Cytochrome c oxidase subunit 4 (5566092), Aedes aegypti [A0A6I8T7P8]

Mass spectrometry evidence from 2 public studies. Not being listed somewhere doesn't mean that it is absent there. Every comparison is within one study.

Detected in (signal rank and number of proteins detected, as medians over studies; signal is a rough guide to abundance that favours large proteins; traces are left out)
• larva | #100 of 860 (1 study)
• testis (Aedes aegypti with Wolbachia pipientis) | #220 of 2400 (1 study)
• embryo (Aedes aegypti with Wolbachia pipientis) | #330 of 1000 (1 study)